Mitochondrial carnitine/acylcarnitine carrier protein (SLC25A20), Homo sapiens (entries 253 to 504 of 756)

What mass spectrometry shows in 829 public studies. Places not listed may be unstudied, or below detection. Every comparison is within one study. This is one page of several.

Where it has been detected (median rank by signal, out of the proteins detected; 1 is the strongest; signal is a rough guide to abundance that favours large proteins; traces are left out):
cervical squamous cell carcinoma cells — rank 2400 of 6300 (1 study)
T-ALL cells — rank 2700 of 7500 (1 study)
LX-2 cells — rank 2600 of 7300 (2 studies, 2000 to 3300)
NCI-H1975 cells — rank 2800 of 7900 (1 study)
cerebellum — rank 1900 of 3700 (1 study)
glioblastoma stem cells — rank 1700 of 2900 (2 studies, 1100 to 2300)
PC-3 cells — rank 2500 of 6600 (8 studies, middle half 2400 to 2700)
skin — rank 2200 of 5000 (4 studies, 1200 to 3700)
coronary artery smooth muscle cells — rank 2000 of 4000 (1 study)
MDA-MB-231-LM2 cells — rank 2300 of 5600 (1 study)
low-density neutrophils — rank 1800 of 3200 (1 study)
rectal cancer — rank 2000 of 4000 (1 study)
SGBS preadipocytes — rank 1600 of 2600 (1 study)
ovarian tumor — rank 2700 of 7300 (3 studies, 2300 to 2800)
pancreatic ductal adenocarcinoma xenograft (Homo sapiens with Mus musculus) — rank 1700 of 2800 (1 study)
colorectal tumor — rank 2500 of 6100 (3 studies, 2400 to 3500)
high-grade glioma — rank 2100 of 4600 (1 study)
JJN-3 cells — rank 2900 of 8400 (1 study)
Kasumi-1 cells — rank 2500 of 5900 (1 study)
hematopoietic stem cells — rank 1900 of 3500 (1 study)
ME-1 cells — rank 2400 of 5800 (1 study)
paraganglioma — rank 1900 of 3500 (1 study)
umbilical cord blood — rank 1500 of 2200 (1 study)
BLM cells — rank 2800 of 7700 (1 study)
BE(2)-C cells — rank 2800 of 7400 (1 study)
RH36 cells — rank 2100 of 4300 (1 study)
HT-29 cells — rank 3000 of 8300 (4 studies, 2200 to 4500)
TT cells — rank 2900 of 8100 (1 study)
HEL cells — rank 2400 of 5500 (1 study)
skin organoid epidermis — rank 2700 of 7100 (1 study)
fibroblasts (Homo sapiens with Human betaherpesvirus 5) — rank 2700 of 6900 (1 study)
RMG-1 cells — rank 1600 of 2500 (1 study)
HFF-1 cells — rank 2400 of 5400 (3 studies, 1800 to 2900)
OVCAR-3 cells — rank 3000 of 8700 (2 studies, 2700 to 3300)
adrenal medulla — rank 1600 of 2400 (1 study)
coronary artery endothelial cells — rank 2300 of 4800 (1 study)
NALM-6 cells — rank 3000 of 8100 (1 study)
OCI-Ly1 cells — rank 2900 of 7900 (1 study)
PSN1 cells — rank 3100 of 8900 (1 study)
KG-1a cells — rank 2500 of 6000 (1 study)
medulloblastoma tumor — rank 3000 of 8300 (1 study)
Ramos cells — rank 2700 of 6600 (3 studies, 1600 to 3500)
MCF10A cells — rank 2800 of 7200 (5 studies, 1700 to 3600)
glioma stem cells — rank 2800 of 7000 (3 studies, 2500 to 3600)
Ewing sarcoma xenograft tumors (Homo sapiens with Mus musculus) — rank 2500 of 5600 (1 study)
BT-549 cells — rank 2800 of 7200 (2 studies, 1600 to 4100)
iPSC-derived midbrain dopaminergic neurons — rank 2800 of 6800 (2 studies, 2000 to 3500)
Calu-3 cells — rank 2900 of 7400 (2 studies, 2300 to 3500)
brain microvascular endothelial cells — rank 2500 of 5300 (3 studies, 1900 to 3700)
chronic lymphocytic leukemia cells — rank 2100 of 3800 (3 studies, 1300 to 2100)
podocytes — rank 1800 of 2900 (1 study)
ARPE-19 cells — rank 2800 of 6600 (2 studies, 2300 to 3200)
WM239A cells — rank 2900 of 7200 (1 study)
Caco-2 cells (Homo sapiens with Severe acute respiratory syndrome coronavirus 2) — rank 2700 of 6300 (2 studies, 2600 to 2800)
LS1034 cells — rank 3000 of 7900 (1 study)
MDA-MB-231 cells — rank 2700 of 6200 (13 studies, middle half 2000 to 3600)
Mast97 cells — rank 3200 of 8700 (1 study)
colorectal cancer organoids — rank 2700 of 6200 (1 study)
entorhinal cortex — rank 2400 of 4800 (1 study)
iPSC-derived neuronal cells — rank 3000 of 7600 (1 study)
telencephalic organoids — rank 2700 of 5900 (1 study)
diffuse intrinsic pontine glioma cells — rank 2000 of 3300 (1 study)
OMM2.3 cells — rank 2000 of 3300 (1 study)
skin fibroblasts — rank 2300 of 4400 (7 studies, 1300 to 2800)
KG-1 cells — rank 2700 of 6000 (1 study)
articular chondrocytes — rank 3000 of 7200 (1 study)
fibroblasts — rank 2700 of 5700 (4 studies, 2400 to 3100)
HFFF-TERT fibroblasts (Homo sapiens with human cytomegalovirus) — rank 3000 of 7300 (1 study)
CHME3 cells — rank 2200 of 3800 (1 study)
anus — rank 1800 of 2600 (1 study)
K562 cells — rank 2900 of 6900 (17 studies, middle half 2200 to 3200)
kidney organoids — rank 2300 of 4200 (1 study)
iPSC-derived endothelial cells — rank 2900 of 6700 (1 study)
NB4 cells — rank 2500 of 4900 (2 studies, 1500 to 3500)
A549 cells (Homo sapiens with Influenza A virus) — rank 3300 of 8600 (3 studies, 1300 to 4300)
RD cells — rank 3100 of 7700 (2 studies, 3000 to 3200)
myotubes — rank 2500 of 4800 (1 study)
colon submucosa/wall — rank 2000 of 3000 (1 study)
HFFF-TERT fibroblasts (Homo sapiens with Human betaherpesvirus 5) — rank 3000 of 7000 (2 studies, 2600 to 3400)
NCI-H2030 cells — rank 2700 of 5600 (2 studies, 2600 to 2800)
pericytes (Homo sapiens with Human immunodeficiency virus 1 with Severe acute respiratory syndrome coronavirus 2) — rank 2900 of 6500 (1 study)
MCF7 and T47D cells — rank 3100 of 7400 (1 study)
AMO-1 cells — rank 2600 of 5300 (1 study)
PEER cells — rank 2100 of 3400 (1 study)
NCI-H1568 cells — rank 3100 of 7200 (1 study)
ovarian carcinoma — rank 2400 of 4400 (1 study)
pericytes (Homo sapiens with Severe acute respiratory syndrome coronavirus 2) — rank 2900 of 6500 (1 study)
patient-derived glioblastoma cells — rank 2300 of 4100 (1 study)
HL-60 cells — rank 2700 of 5700 (3 studies, 1800 to 2800)
Tig120 fibroblasts — rank 2100 of 3500 (1 study)
SK-MEL-2 cells — rank 3000 of 6600 (1 study)
H460 cells — rank 3000 of 6500 (1 study)
SKM-1 cells — rank 2800 of 6000 (1 study)
MV4-11 cells — rank 3200 of 7400 (3 studies, 2500 to 3700)
internal thoracic artery endothelial cells — rank 2000 of 3000 (1 study)
AGS cells — rank 2700 of 5300 (3 studies, 2300 to 4900)
MOLT-16 cells — rank 2200 of 3400 (1 study)
A375 cells — rank 2900 of 6000 (10 studies, middle half 2100 to 3700)
HEK293T cells — rank 3100 of 7000 (20 studies, middle half 2900 to 4000)
SD-1 cells — rank 2800 of 5700 (1 study)
gastric cancer cell lines — rank 3300 of 7500 (1 study)
NIH:OVCAR-3 cells — rank 2600 of 4900 (1 study)
prostate cancer organoids — rank 3200 of 7100 (1 study)
cardiac fibroblasts — rank 2400 of 3900 (1 study)
LS180 cells — rank 4000 of 11000 (1 study)
MOLT-4 cells — rank 3000 of 6100 (1 study)
22Rv1 cells — rank 2900 of 6000 (5 studies, 1400 to 3000)
OV231 cells — rank 3300 of 7200 (1 study)
iPSC-derived retinal pigment epithelium — rank 3300 of 7600 (1 study)
SK-MEL-28 cells — rank 4000 of 11000 (1 study)
HPNE cells — rank 2700 of 4900 (1 study)
brain — rank 2800 of 5100 (3 studies, 1900 to 3400)
white matter — rank 3200 of 6900 (1 study)
HUVEC — rank 3400 of 7500 (4 studies, 2500 to 3600)
OE19 cells — rank 2200 of 3200 (1 study)
limbal epithelial stem cells — rank 2500 of 4100 (1 study)
MDA-MB-468 cells — rank 3000 of 6200 (4 studies, 2400 to 4400)
A549 cells (Homo sapiens with Simian adenovirus Y25 with Severe acute respiratory syndrome coronavirus 2) — rank 3100 of 6400 (1 study)
THP-1 cells (Homo sapiens with Semliki Forest virus) — rank 2800 of 4900 (1 study)
foreskin fibroblasts — rank 3300 of 7200 (1 study)
SUM159PT cells — rank 2900 of 5600 (4 studies, 2200 to 4200)
double-positive cells — rank 3000 of 5800 (1 study)
KM12SM cells — rank 3200 of 6700 (1 study)
osteosarcoma cells — rank 3300 of 7100 (1 study)
KM12 cells — rank 3000 of 5500 (2 studies, 1500 to 4400)
NB1 cells — rank 3600 of 8300 (2 studies, 3600 to 3700)
neurons — rank 3000 of 5800 (1 study)
HSB-2 cells — rank 2300 of 3300 (1 study)
thyroid gland — rank 2600 of 4100 (2 studies, 2500 to 2700)
LP-1 cells — rank 3600 of 8100 (1 study)
perirhinal cortex — rank 2800 of 4900 (1 study)
medulloblastoma — rank 3600 of 7700 (2 studies, 3000 to 4100)
stem cell-derived cardiomyocyte aggregates — rank 2500 of 4000 (1 study)
substantia nigra — rank 2900 of 5000 (2 studies, 2500 to 3200)
lentoid bodies — rank 3800 of 8700 (1 study)
Calu-3 cells (Homo sapiens with Severe acute respiratory syndrome coronavirus 2) — rank 3500 of 7400 (3 studies, 2600 to 4200)
JHOC-5 cells — rank 3400 of 6900 (2 studies, 2800 to 4000)
frontal cortex — rank 3000 of 5500 (2 studies, 1200 to 4800)
Mono-Mac-6 cells — rank 3200 of 6000 (1 study)
SW620 cells — rank 3400 of 6800 (3 studies, 2900 to 4600)
QBI-293 cells — rank 3400 of 7000 (1 study)
MIA PaCa-2 cells — rank 3400 of 6900 (4 studies, 3000 to 3800)
1BR3-hTERT cells — rank 3500 of 7400 (1 study)
LNCaP AI cells — rank 3400 of 6700 (1 study)
dentate gyrus — rank 2900 of 4900 (1 study)
LOUCY cells — rank 2500 of 3600 (1 study)
CD34+ hematopoietic stem/progenitor cells — rank 3500 of 7000 (1 study)
BT-474 cells — rank 3600 of 7700 (2 studies, 2900 to 4400)
bronchial epithelial cells — rank 2500 of 3700 (1 study)
meibomian gland carcinoma cells — rank 2600 of 3800 (1 study)
choroid plexus organoids — rank 3300 of 6300 (1 study)
hippocampal graft (Homo sapiens with Mus musculus) — rank 3700 of 7600 (1 study)
HUVEC-CS cells — rank 3200 of 5900 (1 study)
A549-hACE2 cells — rank 3400 of 6700 (1 study)
PANC-1 cells — rank 3600 of 7500 (4 studies, 3100 to 5600)
colon organoids — rank 3600 of 7500 (1 study)
cancer-associated fibroblasts — rank 3500 of 6700 (2 studies, 2700 to 4200)
T-REx-293 cells — rank 4000 of 8900 (1 study)
A549 cells — rank 3600 of 7400 (14 studies, middle half 3200 to 4200)
SK-N-BE(2) cells — rank 3700 of 7600 (1 study)
U1 cells (Homo sapiens with Human immunodeficiency virus 1) — rank 3400 of 6400 (1 study)
cerebral organoids — rank 3500 of 6800 (5 studies, 1500 to 4100)
MCF7 cells — rank 3600 of 7300 (10 studies, middle half 3000 to 4500)
Ishikawa cells — rank 3500 of 6800 (1 study)
HEL92.1.7 cells — rank 3300 of 5800 (1 study)
HT-1080 cells — rank 3900 of 8200 (3 studies, 1800 to 4400)
jejunal enteroids — rank 3500 of 6700 (1 study)
A549-hACE2 cells (Homo sapiens with Severe acute respiratory syndrome coronavirus 2) — rank 3500 of 6700 (1 study)
HSMM-C3 cells — rank 2800 of 4100 (1 study)
mesangial cells — rank 3600 of 6800 (1 study)
granulosa cells — rank 2900 of 4600 (3 studies, 1700 to 3800)
T24 cells — rank 3800 of 7700 (2 studies, 2500 to 5200)
HCT116 cells — rank 3600 of 6700 (13 studies, middle half 3000 to 3900)
U-937 cells — rank 3500 of 6400 (3 studies, 3000 to 3700)
pancreatic neuroendocrine neoplasm — rank 3600 of 7000 (1 study)
ovarian clear cell carcinoma cells — rank 3400 of 6100 (1 study)
KM12L4a cells — rank 3300 of 5600 (1 study)
CaOV3 cells — rank 3100 of 5000 (1 study)
HCCLM3 cells — rank 3400 of 5800 (1 study)
Jurkat cells — rank 3800 of 7500 (8 studies, middle half 3300 to 4600)
renal proximal tubular epithelial cells — rank 3800 of 7500 (1 study)
renal proximal tubular epithelial cells (Homo sapiens with BK polyomavirus) — rank 3800 of 7500 (1 study)
umbilical vein endothelial cells — rank 3300 of 5600 (2 studies)
OVSAHO cells — rank 3100 of 5000 (1 study)
pancreatic cancer cells — rank 3400 of 5900 (2 studies, 1800 to 5000)
kidney tubules — rank 3100 of 5000 (1 study)
H1299 cells — rank 3900 of 7500 (2 studies, 2600 to 5100)
GSC456 glioblastoma stem cells — rank 3700 of 7000 (1 study)
OVCAR-8 cells — rank 3600 of 6600 (1 study)
SW480 cells — rank 3900 of 7400 (6 studies, 2000 to 4800)
cultured breast cell line — rank 3700 of 6900 (1 study)
DLD-1 cells — rank 4200 of 8900 (3 studies, 1900 to 4600)
SK-MEL-147 cells — rank 4000 of 8000 (1 study)
HEK293 cells — rank 3800 of 7200 (22 studies, middle half 3200 to 4600)
JeKo-1 cells — rank 3400 of 5500 (1 study)
tumor pericytes — rank 3400 of 5600 (1 study)
MM6 cells — rank 3500 of 5900 (1 study)
organotypic epidermis — rank 3700 of 6700 (1 study)
prostate cancer cells — rank 4200 of 8400 (2 studies, 3600 to 4800)
retinal pigment epithelium — rank 3900 of 7100 (1 study)
SIG-M5 cells — rank 3500 of 5800 (1 study)
Huh7 xenograft tumor (Homo sapiens with Mus musculus) — rank 3100 of 4400 (1 study)
A-498 cells — rank 4000 of 7400 (1 study)
SK-OV-3 cells — rank 3200 of 4900 (1 study)
enteroids — rank 3700 of 6300 (1 study)
A2780 cells — rank 3600 of 6100 (2 studies, 2700 to 4600)
RKO cells — rank 4000 of 7100 (2 studies, 3600 to 4300)
prefrontal cortex — rank 4300 of 8500 (1 study)
iPSC-derived cardiac cells — rank 3900 of 6800 (1 study)
embryonic stem cells — rank 4500 of 9000 (3 studies, 3700 to 5900)
EBC-1 cells — rank 4000 of 7100 (1 study)
urinary bladder — rank 3200 of 4600 (1 study)
iPSC-derived myoblasts — rank 3600 of 5700 (1 study)
giant cell tumor of bone cells — rank 4000 of 7000 (1 study)
LM3 cells — rank 3500 of 5300 (1 study)
PLB-985 cells — rank 3700 of 5900 (1 study)
A549-ACE2 cells — rank 3800 of 6300 (1 study)
A549-ACE2 cells (Homo sapiens with Severe acute respiratory syndrome coronavirus 2) — rank 3900 of 6300 (1 study)
OCI-AML3 cells — rank 3500 of 5200 (2 studies, 2900 to 4100)
DAOY cells — rank 4100 of 7000 (1 study)
U-87 MG cells — rank 4200 of 7400 (3 studies, 1000 to 4600)
KYSE-270 cells — rank 4400 of 8300 (1 study)
intestinal epithelial cell monolayers — rank 3600 of 5500 (1 study)
neural stem cells — rank 4500 of 8400 (2 studies, 3700 to 5300)
LPS141 cells — rank 4000 of 6600 (1 study)
UT-7 cells — rank 3800 of 5900 (1 study)
SU.86.86 cells — rank 4400 of 7900 (1 study)
KBM-7 cells — rank 4300 of 7500 (1 study)
OCI-AML5 cells — rank 3800 of 5900 (1 study)
neural progenitor cells — rank 4100 of 6700 (2 studies, 3200 to 5000)
A431 cells — rank 4500 of 7900 (1 study)
aortic smooth muscle cells — rank 3600 of 5300 (1 study)
brain organoids (Homo sapiens with Oropouche virus) — rank 3700 of 5200 (1 study)
HEK293 Flp-In cells — rank 4700 of 8400 (1 study)
DU145 cells — rank 4000 of 6000 (1 study)
PEO1 cells — rank 4100 of 6300 (1 study)
1321N1 cells — rank 5400 of 11000 (1 study)
induced pluripotent stem cells — rank 4600 of 7900 (3 studies, 4600 to 5900)
SK-BR-3 cells — rank 3900 of 5600 (1 study)
HMC3 cells — rank 4700 of 8100 (2 studies, 4600 to 4900)
U2OS cells — rank 4600 of 7600 (4 studies, 2900 to 5800)
urothelial cells — rank 4600 of 7500 (1 study)
cholangiocytes — rank 4600 of 7500 (1 study)
MFM223 and MDA-MB-231 cells — rank 4500 of 6900 (1 study)
cancer cell lines — rank 4400 of 6600 (1 study)
NCI-H660 cells — rank 5200 of 9500 (1 study)
H441 cells — rank 4700 of 7600 (1 study)
hTERT RPE-1 cells — rank 4500 of 7100 (1 study)
BT-20 cells — rank 4900 of 8100 (1 study)
SNU-C5 cells (Homo sapiens with Escherichia coli) — rank 5200 of 9100 (1 study)
fibroblasts (Homo sapiens with human cytomegalovirus) — rank 4400 of 6600 (1 study)
trophectoderm-like cells — rank 5100 of 8600 (1 study)